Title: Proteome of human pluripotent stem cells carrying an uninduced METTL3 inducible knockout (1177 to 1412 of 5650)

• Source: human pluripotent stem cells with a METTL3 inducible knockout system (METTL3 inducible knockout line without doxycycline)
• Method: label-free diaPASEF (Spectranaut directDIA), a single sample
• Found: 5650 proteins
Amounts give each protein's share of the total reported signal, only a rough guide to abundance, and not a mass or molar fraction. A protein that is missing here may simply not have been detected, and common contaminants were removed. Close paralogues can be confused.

Rank	Gene name	Protein name	Amount (ppm)
1177	PRPSAP2	Phosphoribosyl pyrophosphate synthase-associated protein 2	180
1178	NDUFV2	NADH dehydrogenase [ubiquinone] flavoprotein 2, mitochondrial	180
1179	SHPK	Sedoheptulokinase	180
1180	APMAP	Adipocyte plasma membrane-associated protein	180
1181	CORO1B	Coronin-1B	180
1182	SH3GL1	Endophilin-A2	180
1183	PPID	Peptidyl-prolyl cis-trans isomerase D	180
1184	NDUFA8	NADH dehydrogenase [ubiquinone] 1 alpha subcomplex subunit 8	180
1185	SNX3	Sorting nexin-3	180
1186	RAE1	mRNA export factor RAE1	180
1187	KDM1A	Lysine-specific histone demethylase 1A	180
1188	BOP1	Ribosome biogenesis protein BOP1	180
1189	COPS5	COP9 signalosome complex subunit 5	180
1190	PRRC2C	Protein PRRC2C	180
1191	RFC2	Replication factor C subunit 2	180
1192	PHF5A	PHD finger-like domain-containing protein 5A	180
1193	HCFC1	Host cell factor 1	180
1194	ZC3H15	Zinc finger CCCH domain-containing protein 15	180
1195	SEPTIN2	Septin-2	180
1196	PRPF4	U4/U6 small nuclear ribonucleoprotein Prp4	180
1197	PLAA	Phospholipase A-2-activating protein	180
1198	IER3IP1	Immediate early response 3-interacting protein 1	180
1199	TPM1	Tropomyosin alpha-1 chain	180
1200	ENOPH1	Enolase-phosphatase E1	180
1201	TTC1	Tetratricopeptide repeat protein 1	180
1202	EML4	Echinoderm microtubule-associated protein-like 4	180
1203	SLC29A1	Equilibrative nucleoside transporter 1	180
1204	ARL1	ADP-ribosylation factor-like protein 1	180
1205	DECR1	2,4-dienoyl-CoA reductase [(3E)-enoyl-CoA-producing], mitochondrial	180
1206	TOP2B	DNA topoisomerase 2-beta	180
1207	SNX2	Sorting nexin-2	180
1208	LMAN1	Protein ERGIC-53	180
1209	RRAS2	Ras-related protein R-Ras2	180
1210	SUCLA2	Succinate--CoA ligase [ADP-forming] subunit beta, mitochondrial	180
1211	EPCAM	Epithelial cell adhesion molecule	180
1212	NIFK	MKI67 FHA domain-interacting nucleolar phosphoprotein	180
1213	ELOB	Elongin-B	180
1214	CRYZ	Quinone oxidoreductase	180
1215	PDCD6IP	Programmed cell death 6-interacting protein	170
1216	TPP2	Tripeptidyl-peptidase 2	170
1217	PSME2	Proteasome activator complex subunit 2	170
1218	ABRACL	Costars family protein ABRACL	170
1219	VPS26A	Vacuolar protein sorting-associated protein 26A	170
1220	TRIAP1	TP53-regulated inhibitor of apoptosis 1	170
1221	POLR2B	DNA-directed RNA polymerase II subunit RPB2	170
1222	MTAP	S-methyl-5'-thioadenosine phosphorylase	170
1223	LUC7L3	Luc7-like protein 3	170
1224	HP1BP3	Heterochromatin protein 1-binding protein 3	170
1225	TRNT1	CCA tRNA nucleotidyltransferase 1, mitochondrial	170
1226	EMC6	ER membrane protein complex subunit 6	170
1227	NAA25	N-alpha-acetyltransferase 25, NatB auxiliary subunit	170
1228	ERGIC1	Endoplasmic reticulum-Golgi intermediate compartment protein 1	170
1229	GFM1	Elongation factor G, mitochondrial	170
1230	DHX30	ATP-dependent RNA helicase DHX30	170
1231	CBX1	Chromobox protein homolog 1	170
1232	WDR5	WD repeat-containing protein 5	170
1233	GORASP2	Golgi reassembly-stacking protein 2	170
1234	SAR1A	Small COPII coat GTPase SAR1A	170
1235	TRA2A	Transformer-2 protein homolog alpha	170
1236	NUDT5	ADP-sugar pyrophosphatase	170
1237	GPS1	COP9 signalosome complex subunit 1	170
1238	S100A10	Protein S100-A10	170
1239	RRP1	Ribosomal RNA processing protein 1 homolog A	170
1240	METAP2	Methionine aminopeptidase 2	170
1241	STT3B	Dolichyl-diphosphooligosaccharide--protein glycosyltransferase subunit STT3B	170
1242	CLINT1	Clathrin interactor 1	170
1243	NUP205	Nuclear pore complex protein Nup205	170
1244	HK2	Hexokinase-2	170
1245	ALDH2	Aldehyde dehydrogenase, mitochondrial	170
1246	DIABLO	Diablo IAP-binding mitochondrial protein	170
1247	POLDIP2	Polymerase delta-interacting protein 2	170
1248	SMNDC1	Survival of motor neuron-related-splicing factor 30	170
1249	GEMIN5	Gem-associated protein 5	170
1250	EIF1	Eukaryotic translation initiation factor 1	170
1251	LAMC1	Laminin subunit gamma-1	170
1252	PES1	Pescadillo homolog	170
1253	GNS	N-acetylglucosamine-6-sulfatase	170
1254	RBM3	RNA-binding protein 3	170
1255	AGPS	Alkyldihydroxyacetonephosphate synthase, peroxisomal	170
1256	NDUFS2	NADH dehydrogenase [ubiquinone] iron-sulfur protein 2, mitochondrial	170
1257	LRPAP1	Alpha-2-macroglobulin receptor-associated protein	170
1258	SEC23IP	SEC23-interacting protein	170
1259	ENY2	Transcription and mRNA export factor ENY2	160
1260	HSPBP1	Hsp70-binding protein 1	160
1261	TAGLN	Transgelin	160
1262	FKBP8	Peptidyl-prolyl cis-trans isomerase FKBP8	160
1263	PMPCB	Mitochondrial-processing peptidase subunit beta	160
1264	NUP160	Nuclear pore complex protein Nup160	160
1265	UFM1	Ubiquitin-fold modifier 1	160
1266	DYNC1I2	Cytoplasmic dynein 1 intermediate chain 2	160
1267	PRPF31	U4/U6 small nuclear ribonucleoprotein Prp31	160
1268	NDUFS3	NADH dehydrogenase [ubiquinone] iron-sulfur protein 3, mitochondrial	160
1269	COPG2	Coatomer subunit gamma-2	160
1270	TFG	Protein TFG	160
1271	VBP1	Prefoldin subunit 3	160
1272	MSMO1	Methylsterol monooxygenase 1	160
1273	WDR36	WD repeat-containing protein 36	160
1274	AFG3L2	Mitochondrial inner membrane m-AAA protease component AFG3L2	160
1275	COPG1	Coatomer subunit gamma-1	160
1276	UTP15	U3 small nucleolar RNA-associated protein 15 homolog	160
1277	SRSF5	Serine/arginine-rich splicing factor 5	160
1278	ZMPSTE24	CAAX prenyl protease 1 homolog	160
1279	PGM2	Phosphopentomutase	160
1280	RPS15	Small ribosomal subunit protein uS19	160
1281	PRODH	Proline dehydrogenase 1, mitochondrial	160
1282	IDE	Insulin-degrading enzyme	160
1283	GRB2	Growth factor receptor-bound protein 2	160
1284	RALY	RNA-binding protein Raly	160
1285	WBP11	WW domain-binding protein 11	160
1286	S100A11	Protein S100-A11	160
1287	ABCF3	ATP-binding cassette sub-family F member 3	160
1288	ATP6V1B2	V-type proton ATPase subunit B, brain isoform	160
1289	SRP68	Signal recognition particle subunit SRP68	160
1290	UBE2O	(E3-independent) E2 ubiquitin-conjugating enzyme	160
1291	PREP	Prolyl endopeptidase	160
1292	IGF2BP2	Insulin-like growth factor 2 mRNA-binding protein 2	160
1293	NUP54	Nucleoporin p54	160
1294	STAU1	Double-stranded RNA-binding protein Staufen homolog 1	160
1295	MYEF2	Myelin expression factor 2	160
1296	LSM12	Protein LSM12	160
1297	NPC2	NPC intracellular cholesterol transporter 2	160
1298	NUMA1	Nuclear mitotic apparatus protein 1	160
1299	EXOSC9	Exosome complex component RRP45	160
1300	IWS1	Protein IWS1 homolog	160
1301	PTBP3	Polypyrimidine tract-binding protein 3	160
1302	SRSF10	Serine/arginine-rich splicing factor 10	160
1303	MDN1	Midasin	160
1304	NCBP1	Nuclear cap-binding protein subunit 1	160
1305	MOGS	Mannosyl-oligosaccharide glucosidase	160
1306	GTF2F2	General transcription factor IIF subunit 2	160
1307	RAVER1	Ribonucleoprotein PTB-binding 1	160
1308	TMCO1	Calcium load-activated calcium channel	160
1309	PYGB	Glycogen phosphorylase, brain form	160
1310	AIMP1	Aminoacyl tRNA synthase complex-interacting multifunctional protein 1	160
1311	SNW1	SNW domain-containing protein 1	160
1312	TRIR	Telomerase RNA component interacting RNase	160
1313	MCTS1	Malignant T-cell-amplified sequence 1	160
1314	COPS4	COP9 signalosome complex subunit 4	160
1315	YTHDF3	YTH domain-containing family protein 3	160
1316	NUDCD1	NudC domain-containing protein 1	160
1317	PNPT1	Polyribonucleotide nucleotidyltransferase 1, mitochondrial	160
1318	ATP5MF	ATP synthase F(0) complex subunit f, mitochondrial	160
1319	MRPS27	Small ribosomal subunit protein mS27	160
1320	SAP18	Histone deacetylase complex subunit SAP18	160
1321	TBCC	Tubulin-specific chaperone C	160
1322	DPP3	Dipeptidyl peptidase 3	160
1323	CAPG	Macrophage-capping protein	150
1324	STAT1	Signal transducer and activator of transcription 1-alpha/beta	150
1325	RFC4	Replication factor C subunit 4	150
1326	SLC25A1	Tricarboxylate transport protein, mitochondrial	150
1327	XRCC1	DNA repair protein XRCC1	150
1328	TNKS1BP1	182 kDa tankyrase-1-binding protein	150
1329	DMAC1	Distal membrane-arm assembly complex protein 1	150
1330	UTP18	U3 small nucleolar RNA-associated protein 18 homolog	150
1331	CHORDC1	Cysteine and histidine-rich domain-containing protein 1	150
1332	NNT	NAD(P) transhydrogenase, mitochondrial	150
1333	CHAMP1	Chromosome alignment-maintaining phosphoprotein 1	150
1334	PGAM4	Probable phosphoglycerate mutase 4	150
1335	CARM1	Histone-arginine methyltransferase CARM1	150
1336	MAP1LC3B2/MAP1LC3B	Microtubule-associated protein 1 light chain 3 beta 2	150
1337	DAP3	Small ribosomal subunit protein mS29	150
1338	GOLGA3	Golgin subfamily A member 3	150
1339	AAAS	Aladin	150
1340	JPT1	Jupiter microtubule associated homolog 1	150
1341	SFXN1	Sideroflexin-1	150
1342	S100A13	Protein S100-A13	150
1343	TMED7	Transmembrane emp24 domain-containing protein 7	150
1344	RANBP3	Ran-binding protein 3	150
1345	RO60	RNA-binding protein RO60	150
1346	EPPK1	Epiplakin	150
1347	KNOP1	Lysine-rich nucleolar protein 1	150
1348	FNBP1L	Formin-binding protein 1-like	150
1349	DYNC1LI1	Cytoplasmic dynein 1 light intermediate chain 1	150
1350	ASPH	Aspartyl/asparaginyl beta-hydroxylase	150
1351	EMC3	ER membrane protein complex subunit 3	150
1352	AKAP12	A-kinase anchor protein 12	150
1353	NUP35	Nucleoporin NUP35	150
1354	PMM2	Phosphomannomutase 2	150
1355	MRPS22	Small ribosomal subunit protein mS22	150
1356	SH3BGRL	Adapter SH3BGRL	150
1357	POLR2H	DNA-directed RNA polymerases I, II, and III subunit RPABC3	150
1358	CALD1	Caldesmon	150
1359	ATXN10	Ataxin-10	150
1360	HELLS	Lymphoid-specific helicase	150
1361	NEDD8	Ubiquitin-like protein NEDD8	150
1362	ANP32E	Acidic leucine-rich nuclear phosphoprotein 32 family member E	150
1363	ARL6IP5	PRA1 family protein 3	150
1364	EPHX1	Epoxide hydrolase 1	150
1365	ACSL4	Long-chain-fatty-acid--CoA ligase 4	150
1366	DDX23	Probable ATP-dependent RNA helicase DDX23	150
1367	VRTN	Vertnin	150
1368	ARGLU1	Arginine and glutamate-rich protein 1	150
1369	AP2B1	AP-2 complex subunit beta	150
1370	EXOSC2	Exosome complex component RRP4	150
1371	FASTKD2	FAST kinase domain-containing protein 2, mitochondrial	150
1372	SMU1	WD40 repeat-containing protein SMU1	150
1373	SLC35A4	SLC35A4 upstream open reading frame protein	150
1374	MAPK1	Mitogen-activated protein kinase 1	150
1375	IGF2R	Cation-independent mannose-6-phosphate receptor	150
1376	CCDC6	Coiled-coil domain-containing protein 6	150
1377	ACAD9	Complex I assembly factor ACAD9, mitochondrial	150
1378	PDCD10	Programmed cell death protein 10	150
1379	NUP88	Nuclear pore complex protein Nup88	150
1380	RBM15	RNA-binding protein 15	150
1381	PAK2	Serine/threonine-protein kinase PAK 2	150
1382	ALDH3A2	Aldehyde dehydrogenase family 3 member A2	150
1383	DNM2	Dynamin-2	150
1384	COG4	Conserved oligomeric Golgi complex subunit 4	150
1385	TNPO3	Transportin-3	150
1386	MYOF	Myoferlin	150
1387	METAP1	Methionine aminopeptidase 1	150
1388	FERMT2	Fermitin family homolog 2	150
1389	POLR1C	DNA-directed RNA polymerases I and III subunit RPAC1	150
1390	CUL4A	Cullin-4A	150
1391	FARSA	Phenylalanine--tRNA ligase alpha subunit	150
1392	NAA50	N-alpha-acetyltransferase 50	150
1393	NDUFV1	NADH dehydrogenase [ubiquinone] flavoprotein 1, mitochondrial	150
1394	ESF1	ESF1 homolog	150
1395	IPO4	Importin-4	140
1396	NDUFS7	NADH dehydrogenase [ubiquinone] iron-sulfur protein 7, mitochondrial	140
1397	GTF3C4	General transcription factor 3C polypeptide 4	140
1398	RBX1	E3 ubiquitin-protein ligase RBX1	140
1399	TPRG1L	Tumor protein p63-regulated gene 1-like protein	140
1400	PPIC	Peptidyl-prolyl cis-trans isomerase C	140
1401	HNRNPLL	Heterogeneous nuclear ribonucleoprotein L-like	140
1402	UBXN1	UBX domain-containing protein 1	140
1403	QKI	KH domain-containing RNA-binding protein QKI	140
1404	GRPEL2	GrpE protein homolog 2, mitochondrial	140
1405	CZIB	CXXC motif containing zinc binding protein	140
1406	IPO9	Importin-9	140
1407	REEP5	Receptor expression-enhancing protein 5	140
1408	GPX1	Glutathione peroxidase 1	140
1409	STOM	Stomatin	140
1410	SMC1A	Structural maintenance of chromosomes protein 1A	140
1411	COL1A2	Collagen alpha-2(I) chain	140
1412	CSTF2T	Cleavage stimulation factor subunit 2 tau variant	140